== Leucine aminopeptidase 3 (LAP3) in Ovis aries ==

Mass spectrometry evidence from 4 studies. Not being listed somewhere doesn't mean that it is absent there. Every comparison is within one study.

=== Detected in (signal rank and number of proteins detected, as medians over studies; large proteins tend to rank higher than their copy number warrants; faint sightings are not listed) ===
  liver — rank 250 of 4100 (2 studies)
  lymphatic muscle cells — rank 190 of 770 (1 study)
  sperm — rank 230 of 580 (1 study)